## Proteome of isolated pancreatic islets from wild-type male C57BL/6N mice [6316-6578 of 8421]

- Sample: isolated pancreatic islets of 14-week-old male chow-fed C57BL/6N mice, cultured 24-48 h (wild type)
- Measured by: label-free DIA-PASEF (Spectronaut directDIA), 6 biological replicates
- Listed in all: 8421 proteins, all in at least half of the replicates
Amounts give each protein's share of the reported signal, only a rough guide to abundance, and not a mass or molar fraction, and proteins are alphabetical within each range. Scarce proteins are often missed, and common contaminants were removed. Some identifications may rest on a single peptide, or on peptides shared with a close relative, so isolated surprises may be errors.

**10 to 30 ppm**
- Aagab
- Abca7
- Abl2
- Acbd6
- Ahdc1
- Alkbh3
- Anapc7
- Ano8
- Apba3
- Atf2
- Atg4a
- Atp1a2
- Bcl7b
- Bcl9l
- Btbd1
- Btbd8
- Bysl
- Capn7
- Cbll1
- Cbx7
- Cdc123
- Cdh8
- Cep104
- Cep112
- Cetn4
- Cisd3
- Clasrp
- Clcn4
- Clk3
- Cln5
- Clstn3
- Clxn
- COA4
- Col15a1
- Cpeb4
- Cry2
- Csnk1e
- Ctbp2
- Ctc1
- Ctdspl2
- Ctif
- Ctsc
- Dclk2
- Dcun1d3
- Dcxr
- Ddx59
- Def8
- Dennd5b
- Derl3
- Dgcr8
- Dnaaf10
- Dnmt3a
- Dock1
- Dock10
- Dph1
- Dtx3
- Dusp22
- Dvl3
- Efna5
- Egfr
- Ehmt1
- Elovl5
- Emp2
- Emsy
- Eng
- Epc1
- Eri1
- F13b
- Fads1
- Fads2
- Fam118a
- Fbxo45
- Fbxw8
- Fcf1
- Fhip1a
- Fmc1
- Fnbp1
- Fsd1l
- Gas6
- Gnb5
- Gpcpd1
- Gps2
- Gramd4
- Gtf2h2
- Gtpbp2
- Haghl
- Hcfc2
- Hdac3
- Helq
- Helz
- Hip1
- Hps6
- Hsd3b7
- Icam1
- Igf2bp2
- Igfbp5
- Ing5
- Inpp5j
- Ipo13
- Itgb8
- Jchain
- Katnb1
- Kazn
- Kctd13
- Khdc4
- Kiaa0319
- Klhdc2
- Klhl36
- Kmt2c
- Kptn
- Lad1
- Leng1
- Limk1
- Lrch2
- Lrrc8a
- Lrsam1
- Lyrm1
- Lysmd3
- Lyst
- Lzic
- Max
- Mb21d2
- Mcrs1
- Med21
- Med8
- Men1
- Mfsd14a
- Mgrn1
- Mid2
- Mief1
- Miga2
- Mkln1
- Mmrn2
- Mnat1
- Mon1a
- Mrpl32
- mt-Co3
- Mtrf1l
- Mtrr
- Naa40
- Nadsyn1
- Nmnat1
- Npnt
- Nrbf2
- Nrxn1
- Nudt6
- Obi1
- Ogfod1
- Ormdl3
- Oscp1
- P4ha2
- Pagr1a
- Pdcd2
- Pex16
- Phaf1
- Phf14
- Phf8
- Pip5k1b
- Pld1
- Plekhg3
- Plin2
- Pold2
- Polr3e
- Prkag2
- Prkd2
- Prox1
- Psen1
- Ptpdc1
- Q8BN57, Protein C3orf33 homolog
- Q9CQ90, Uncharacterized protein C9orf85 homolog
- Rai1
- Rai14
- Rangrf
- Rasgrp2
- Rassf3
- Rbbp5
- Rbms2
- Rcbtb2
- Recql4
- Reln
- Rflna
- Rfx1
- Rhbdd3
- Rhoq
- Rif1
- Rimkla
- Rnf2
- Rngtt
- Rpf2
- Rpgr
- Rragd
- Rybp
- Saal1
- Sap30l
- Sat2
- Saysd1
- Sbno1
- Scnm1
- Sec61a2
- Senp6
- Serpinf2
- Sfn
- Sin3b
- Sirt7
- Six4
- Slc10a7
- Slc20a1
- Slc23a2
- Slc2a8
- Slc9a8
- Smad1
- Smad5
- Smarcc1
- Snap91
- Snca
- Snrk
- Snrnp48
- Snupn
- Spice1
- Spta1
- Stk11ip
- Taf7
- Taf9b
- Taok1
- Tarbp2
- Tasor2
- Tasp1
- Tbpl1
- Tctn2
- Tdg
- Tead1
- Thap4
- Tifa
- Tlk1
- Tlr3
- Tmcc1
- Tmcc3
- Tmed11
- Tmem185a/Tmem185b
- Tmem223
- Tmem259
- Tmem38b
- Tmem59
- Tmem70
- Tnip1
- Tox3
- Traf2
- Trpm1
- Tspan3
- Ttc28
- Ubn2
- Ubr2
- Usp18
- Wdr46
- Wdr70
- Wnt7a
- Yju2
- Zbtb11
- Zcchc9
- Zer1
- Zfp92
- Znf592
- Zyx